Gallus gallus COMP, Cartilage oligomeric matrix protein [A0A3Q2UFV6]

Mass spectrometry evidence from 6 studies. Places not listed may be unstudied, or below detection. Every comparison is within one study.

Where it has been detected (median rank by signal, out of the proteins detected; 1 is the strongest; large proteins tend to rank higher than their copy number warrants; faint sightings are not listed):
blood plasma — no. 70 of 410 (2 studies, 62 to 77)
embryonic fibroblasts — no. 900 of 2300 (1 study)
bursa of Fabricius (Gallus gallus with Reticuloendotheliosis virus) — no. 2500 of 5600 (1 study)
liver — no. 2800 of 5300 (1 study)
chondrogenic micromass culture — no. 3500 of 5900 (1 study)

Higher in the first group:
resilient vs susceptible birds, 48 h after H7N1 HPAIV infection [blood plasma of Ross 308 broiler chickens]: 2x (n=2)